Pvrl2, Isoform of Q5FVC5, Protein Pvrl2, Rattus norvegicus

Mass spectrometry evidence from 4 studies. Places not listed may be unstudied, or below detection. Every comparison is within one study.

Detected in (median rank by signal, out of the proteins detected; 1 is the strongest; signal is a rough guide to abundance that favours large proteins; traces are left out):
- cardiomyocytes | #2800 of 5500 (1 study)
- R28 cells | #2700 of 4200 (1 study)
- neurointermediate lobe of pituitary | #4700 of 7800 (1 study)

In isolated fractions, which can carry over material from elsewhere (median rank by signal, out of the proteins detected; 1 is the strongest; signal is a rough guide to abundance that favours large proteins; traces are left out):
- L6 myoblasts, membranes | #1300 of 6200 (1 study)

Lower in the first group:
- membrane-enriched fraction of rat L6 myoblast cell line differentiated into myotubes | 3 days of differentiation vs undifferentiated myoblasts | 1.3x (n=3)
- membrane-enriched fraction of rat L6 myoblast cell line differentiated into myotubes | 7-day myotubes vs undifferentiated myoblasts | 1.5x (n=3)